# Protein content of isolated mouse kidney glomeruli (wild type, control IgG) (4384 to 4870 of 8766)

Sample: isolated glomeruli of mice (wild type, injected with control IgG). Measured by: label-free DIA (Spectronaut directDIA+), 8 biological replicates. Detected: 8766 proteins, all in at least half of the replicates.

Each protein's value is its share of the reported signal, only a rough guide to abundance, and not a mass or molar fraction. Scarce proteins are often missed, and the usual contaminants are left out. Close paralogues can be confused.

rank	gene	share (ppm)	seen in
4384	Rars2	12	8/8
4385	Nhsl3	12	8/8
4386	Mad2l1	12	8/8
4387	Arhgap25	12	8/8
4388	Klhl9	12	8/8
4389	Znf865	12	8/8
4390	Yap1	12	8/8
4391	Gab1	12	8/8
4392	Fcgrt	12	8/8
4393	Myo5a	12	8/8
4394	Dennd5b	12	8/8
4395	Mep1b	12	8/8
4396	Psmd10	12	8/8
4397	Mettl7a2	12	8/8
4398	Hyi	12	8/8
4399	Golm2	12	8/8
4400	Plcl2	12	8/8
4401	Pip5k1a	12	8/8
4402	Cracdl	12	8/8
4403	Scly	12	8/8
4404	Nbas	12	8/8
4405	Gga2	12	8/8
4406	Trappc6b	12	8/8
4407	Slc15a4	12	8/8
4408	Exosc10	12	8/8
4409	Mrpl21	12	8/8
4410	Creg1	12	8/8
4411	Otud7b	12	8/8
4412	Niban1	12	8/8
4413	Polr3f	12	8/8
4414	Engase	12	8/8
4415	Rassf1	12	8/8
4416	Atp6ap1	12	8/8
4417	Sp1	12	8/8
4418	Syf2	12	8/8
4419	Aktip	12	8/8
4420	Pank1	12	8/8
4421	Spcs2	12	8/8
4422	Zfand6	12	8/8
4423	Klkb1	12	8/8
4424	Mest	12	8/8
4425	Rrad	12	8/8
4426	Reep3	12	8/8
4427	Fis1	12	8/8
4428	Dnase1l1	12	8/8
4429	Pwwp2b	12	8/8
4430	Pfkfb2	12	8/8
4431	Rflna	12	8/8
4432	Rrm1	12	8/8
4433	Cdc40	12	8/8
4434	Alox5ap	12	8/8
4435	U2af1l4	12	8/8
4436	Bmp1	12	8/8
4437	Alkbh5	12	8/8
4438	Slc5a3	12	8/8
4439	Foxj2	12	7/8
4440	Aasdhppt	12	8/8
4441	Nt5dc1	12	8/8
4442	Fbxo4	12	8/8
4443	Arl6	12	8/8
4444	Smap	12	8/8
4445	Efr3b	12	8/8
4446	Xpot	12	8/8
4447	Echdc3	12	8/8
4448	Rbm34	12	8/8
4449	Ybx3	12	8/8
4450	Tp53bp2	12	8/8
4451	Pdlim3	12	8/8
4452	Ascc3	12	8/8
4453	Dnajc30	12	8/8
4454	Slc17a3	12	8/8
4455	Slc4a10	12	8/8
4456	Nup58	12	8/8
4457	Rbck1	12	8/8
4458	Rexo4	12	8/8
4459	Arl15	12	8/8
4460	Fads1	12	8/8
4461	Igkv6-32	12	8/8
4462	Sema4c	12	8/8
4463	Aga	12	8/8
4464	Ocrl	12	8/8
4465	P18527	12	8/8
4466	Heatr5a	12	8/8
4467	Retn	12	6/8
4468	Usp46	12	8/8
4469	Rmc1	12	8/8
4470	Ptrh2	12	8/8
4471	Ambp	12	8/8
4472	Mix23	12	8/8
4473	Hgd	12	8/8
4474	Ints10	12	8/8
4475	Stom	12	8/8
4476	Vsig10	12	8/8
4477	Vps8	12	8/8
4478	Pxmp4	12	8/8
4479	Elp5	12	7/8
4480	Otud6b	12	8/8
4481	Rtf1	12	8/8
4482	Adgrl3	12	8/8
4483	Slc22a12	12	8/8
4484	Brd3os	12	5/8
4485	Nckipsd	12	8/8
4486	Lonp2	12	8/8
4487	Gpm6b	12	8/8
4488	Csnk1d	12	8/8
4489	Dagla	12	8/8
4490	Pcm1	12	8/8
4491	Ccdc6	12	8/8
4492	Gstt3	12	8/8
4493	Adamtsl3	12	8/8
4494	Srpk2	12	8/8
4495	Utp15	12	8/8
4496	Sowahc	12	8/8
4497	Pir	12	8/8
4498	Afg3l1	12	8/8
4499	Zmiz1	12	8/8
4500	Chd2	12	8/8
4501	Srp14	12	8/8
4502	Plekha6	12	8/8
4503	Washc2	12	8/8
4504	Uap1	12	8/8
4505	Rnf123	12	8/8
4506	Mcrip1	12	8/8
4507	Nfib	12	8/8
4508	Myl3	12	8/8
4509	Ankrd28	12	8/8
4510	Pigt	12	8/8
4511	Slc38a10	12	8/8
4512	Tbc1d22b	12	8/8
4513	Tacc2	12	8/8
4514	Tubgcp3	12	8/8
4515	Q9CYI0	12	8/8
4516	Rab24	12	8/8
4517	Mrpl49	12	8/8
4518	Rgs18	12	8/8
4519	Wdr18	12	8/8
4520	Ckm	12	8/8
4521	Rhot2	12	8/8
4522	Yif1b	12	8/8
4523	Pex5	12	8/8
4524	Mmrn1	12	8/8
4525	Lgals3	12	8/8
4526	Usf2	12	8/8
4527	Lig3	12	8/8
4528	Ankzf1	12	7/8
4529	Nradd	12	8/8
4530	Ppt2	12	8/8
4531	Nudcd3	12	8/8
4532	Rfx1	12	8/8
4533	C2cd2l	12	8/8
4534	Arsa	12	8/8
4535	Phc2	12	8/8
4536	Pdcd11	12	8/8
4537	Shmt1	12	8/8
4538	Atg3	12	8/8
4539	Acsf3	12	8/8
4540	Notch1	12	8/8
4541	Iws1	12	8/8
4542	Prxl2b	12	8/8
4543	COA4	11	8/8
4544	Cant1	11	8/8
4545	Scaf1	11	8/8
4546	Scfd2	11	8/8
4547	Pvr	11	8/8
4548	Fzd1	11	8/8
4549	Sap30bp	11	8/8
4550	Cdc42ep2	11	8/8
4551	Cept1	11	8/8
4552	Nln	11	8/8
4553	Ngly1	11	8/8
4554	Adar	11	8/8
4555	Bcas2	11	8/8
4556	Mcm3ap	11	8/8
4557	Nelfb	11	8/8
4558	Arhgef26	11	8/8
4559	Ncf2	11	8/8
4560	Ctbs	11	8/8
4561	Gorasp1	11	8/8
4562	Cd14	11	8/8
4563	Erg28	11	8/8
4564	Hecw2	11	8/8
4565	Pals2	11	8/8
4566	Champ1	11	8/8
4567	Fntb	11	8/8
4568	Yeats2	11	8/8
4569	Myorg	11	8/8
4570	Ikbkg	11	8/8
4571	Lmtk2	11	8/8
4572	Rpap3	11	8/8
4573	Akap10	11	8/8
4574	Csnk1e	11	8/8
4575	Pfdn1	11	8/8
4576	Eif2ak2	11	8/8
4577	Slc9a6	11	8/8
4578	Hmgn2	11	8/8
4579	Camsap2	11	8/8
4580	Nmnat1	11	8/8
4581	Ubl4a	11	8/8
4582	Znf800	11	8/8
4583	Ebf1	11	8/8
4584	Armcx2	11	8/8
4585	Dnajc2	11	8/8
4586	Carmil1	11	8/8
4587	Snx14	11	8/8
4588	Rps6kb2	11	8/8
4589	Acbd5	11	8/8
4590	Ifi211	11	8/8
4591	Pan3	11	8/8
4592	Nop9	11	8/8
4593	Dnajc1	11	8/8
4594	Mmrn2	11	8/8
4595	Snip1	11	8/8
4596	Odr4	11	8/8
4597	Golm1	11	8/8
4598	Arl6ip6	11	8/8
4599	Glrb	11	8/8
4600	Washc3	11	8/8
4601	Prpf39	11	8/8
4602	Fads3	11	8/8
4603	Ergic2	11	8/8
4604	Zfyve16	11	8/8
4605	Lgals8	11	8/8
4606	Thap11	11	8/8
4607	Gys1	11	8/8
4608	Maged2	11	8/8
4609	Mlf2	11	8/8
4610	Gas7	11	8/8
4611	Tmem223	11	8/8
4612	Carnmt1	11	8/8
4613	Dnmt3a	11	8/8
4614	Ppard	11	8/8
4615	Bcl2l1	11	8/8
4616	Ythdc2	11	8/8
4617	Znf148	11	8/8
4618	Ccdc50	11	8/8
4619	Cstf2t	11	8/8
4620	Noc2l	11	8/8
4621	Samd9l	11	8/8
4622	Vmac	11	8/8
4623	Rere	11	8/8
4624	Men1	11	8/8
4625	Emg1	11	8/8
4626	Snapin	11	8/8
4627	Chid1	11	8/8
4628	Plekha7	11	8/8
4629	Cplx2	11	8/8
4630	Tspan2	11	8/8
4631	Dcaf5	11	8/8
4632	Kiaa2013	11	8/8
4633	Sp110	11	8/8
4634	Thbs1	11	8/8
4635	Gimap6	11	8/8
4636	Rbx1	11	8/8
4637	Mtmr1	11	8/8
4638	Wfs1	11	8/8
4639	Dtnbp1	11	8/8
4640	Pcyox1l	11	8/8
4641	Nkiras2	11	8/8
4642	Rrp12	11	8/8
4643	Gclm	11	8/8
4644	Zmat2	11	8/8
4645	Fras1	11	8/8
4646	Dcaf13	11	8/8
4647	Ighv11-1	11	8/8
4648	Bysl	11	8/8
4649	Cutc	11	8/8
4650	Ubac1	11	8/8
4651	Usf1	11	8/8
4652	Mboat7	11	8/8
4653	Rbms3	11	8/8
4654	Dennd2b	11	8/8
4655	Naglu	11	8/8
4656	Mrpl13	11	8/8
4657	Mrpl35	11	8/8
4658	Trarg1	11	8/8
4659	Rnf220	11	8/8
4660	Slc22a1	11	8/8
4661	Mib1	11	8/8
4662	Krt7	11	8/8
4663	Cyp7b1	11	8/8
4664	Slc16a7	11	8/8
4665	Furin	11	8/8
4666	P2ry1	11	8/8
4667	Mrpl11	11	8/8
4668	Rbm27	11	8/8
4669	Tdrp	11	8/8
4670	Slc43a2	11	8/8
4671	Rnf114	11	8/8
4672	Akr1c13	11	8/8
4673	Dock11	11	8/8
4674	Cdkn1c	11	8/8
4675	Ddx47	11	8/8
4676	Tgfbr2	11	8/8
4677	Rapgef6	11	8/8
4678	Fundc2	11	8/8
4679	Epb41	11	8/8
4680	Abca2	11	8/8
4681	Cnot6l	11	8/8
4682	Ighv1-15	11	8/8
4683	Psmg2	11	8/8
4684	Ptgr1	11	8/8
4685	Vps53	11	8/8
4686	Lrrc32	11	8/8
4687	Gaa	11	8/8
4688	Chuk	11	8/8
4689	Atl2	11	8/8
4690	Ufsp2	11	8/8
4691	Tmem168	11	8/8
4692	Tcp11l2	11	8/8
4693	Stard10	11	8/8
4694	Arid5b	11	8/8
4695	Peak1	11	8/8
4696	Akap9	11	8/8
4697	Plekhh2	11	8/8
4698	Sap130	11	8/8
4699	Tbc1d5	11	8/8
4700	Chmp4c	11	8/8
4701	Mcm5	11	8/8
4702	Arhgef10l	11	8/8
4703	Fgd4	11	8/8
4704	Mrps35	11	8/8
4705	Kcnj16	11	8/8
4706	Parn	11	8/8
4707	Ttc7a	11	8/8
4708	Atg9a	11	8/8
4709	Ints7	11	8/8
4710	Mblac2	11	8/8
4711	Mdfic	11	8/8
4712	Herc2	11	8/8
4713	Iyd	11	8/8
4714	Itgb3	11	8/8
4715	Smpdl3a	11	8/8
4716	Spata13	11	8/8
4717	Tnfaip8	11	8/8
4718	Arfgap1	11	8/8
4719	Timm10	11	8/8
4720	Foxk2	11	8/8
4721	Dock10	11	8/8
4722	Cisd2	11	8/8
4723	Peds1	11	8/8
4724	Lats2	11	8/8
4725	Xpnpep2	11	8/8
4726	Fam43a	11	8/8
4727	Bag2	11	8/8
4728	Mrps31	11	8/8
4729	Cracr2b	11	8/8
4730	Syvn1	10	8/8
4731	Sec14l1	10	8/8
4732	Ppp4r1	10	8/8
4733	Fam117b	10	8/8
4734	Pklr	10	8/8
4735	Dars2	10	8/8
4736	Fadd	10	8/8
4737	Zc3hc1	10	8/8
4738	Gcc2	10	8/8
4739	Ednra	10	8/8
4740	Stk11	10	8/8
4741	Cetn2	10	8/8
4742	Rprd1b	10	8/8
4743	Uba5	10	8/8
4744	Dennd1a	10	8/8
4745	Timm21	10	8/8
4746	Tbc1d22a	10	8/8
4747	Prpf38b	10	8/8
4748	Rptor	10	8/8
4749	Erbb2	10	8/8
4750	Pmvk	10	8/8
4751	Ebna1bp2	10	8/8
4752	Pgs1	10	8/8
4753	Ncbp3	10	8/8
4754	Tspan13	10	8/8
4755	Trio	10	8/8
4756	Myo5b	10	8/8
4757	Pcbd1	10	8/8
4758	Dcp1a	10	8/8
4759	Rrm2	10	6/8
4760	Vps41	10	8/8
4761	Rhbdf1	10	8/8
4762	Utp11	10	8/8
4763	Lmbrd1	10	8/8
4764	Psme3	10	8/8
4765	Igsf3	10	8/8
4766	Stard5	10	8/8
4767	Src	10	8/8
4768	Arap2	10	8/8
4769	Adhfe1	10	8/8
4770	Eloa	10	8/8
4771	Las1l	10	8/8
4772	Pum2	10	8/8
4773	Itpr2	10	8/8
4774	Cnnm2	10	8/8
4775	Abl1	10	8/8
4776	Rasa2	10	8/8
4777	Rcl1	10	8/8
4778	Ppil2	10	8/8
4779	Rps26	10	8/8
4780	C7	10	8/8
4781	Psme3ip1	10	8/8
4782	Gla	10	8/8
4783	Sdsl	10	8/8
4784	Mrtfb	10	8/8
4785	Ap3m2	10	8/8
4786	Acyp1	10	8/8
4787	Cwc22	10	8/8
4788	Znf592	10	8/8
4789	Spg7	10	8/8
4790	Rnf214	10	8/8
4791	Ralgapa1	10	8/8
4792	Angel2	10	8/8
4793	Maea	10	8/8
4794	Tspo	10	8/8
4795	Tmtc1	10	8/8
4796	Bloc1s5	10	8/8
4797	Slco1a6	10	8/8
4798	Septin6	10	8/8
4799	Sphk2	10	8/8
4800	Ush1c	10	8/8
4801	Maip1	10	8/8
4802	Mmtag2	10	8/8
4803	Sacs	10	8/8
4804	Kif3a	10	8/8
4805	Kyat1	10	8/8
4806	Ca15	10	8/8
4807	Asxl1	10	8/8
4808	Fam20b	10	8/8
4809	Exosc4	10	8/8
4810	Cblb	10	8/8
4811	Ubr3	10	8/8
4812	Akap1	10	8/8
4813	Coa7	10	8/8
4814	Ubfd1	10	8/8
4815	Mmab	10	8/8
4816	Mtatp8	10	8/8
4817	Kxd1	10	8/8
4818	Mak16	10	8/8
4819	Polr2k	10	8/8
4820	Wdr3	10	8/8
4821	Hexa	10	8/8
4822	Dpy19l1	10	8/8
4823	Ppil3	10	8/8
4824	Nfyc	10	8/8
4825	Mrps15	10	8/8
4826	Kif1c	10	8/8
4827	Abcd1	10	8/8
4828	Dlk1	10	8/8
4829	Adgra2	10	8/8
4830	Dcxr	10	8/8
4831	Mycbp2	10	8/8
4832	Nsd3	10	8/8
4833	Msh6	10	8/8
4834	Scel	10	8/8
4835	Rprd2	10	8/8
4836	Usp8	10	8/8
4837	Limd2	10	8/8
4838	Mrpl28	10	8/8
4839	Gpalpp1	10	8/8
4840	Ccdc134	10	8/8
4841	Fam210b	10	8/8
4842	Alg11	10	8/8
4843	Mfsd6	10	8/8
4844	Xpo4	10	8/8
4845	Slc14a1	10	6/8
4846	Lrp1b	10	8/8
4847	Dnttip1	10	8/8
4848	Dgat1	10	8/8
4849	Zfand2b	10	8/8
4850	Ssu72	10	8/8
4851	Eef1akmt2	10	8/8
4852	Tlr4	9.9	8/8
4853	Uck2	9.9	8/8
4854	Plod2	9.9	8/8
4855	Kat6b	9.9	8/8
4856	Chrm3	9.9	8/8
4857	Phf6	9.9	8/8
4858	Syne3	9.9	8/8
4859	Slc12a7	9.9	8/8
4860	Gnpnat1	9.9	8/8
4861	Shroom3	9.9	8/8
4862	Rnf2	9.9	8/8
4863	Usp32	9.9	8/8
4864	Snx7	9.9	8/8
4865	Farp2	9.9	8/8
4866	Slc35b1	9.9	8/8
4867	Q80WR5	9.9	8/8
4868	Epcam	9.9	8/8
4869	Paox	9.8	8/8
4870	Bhmt2	9.8	8/8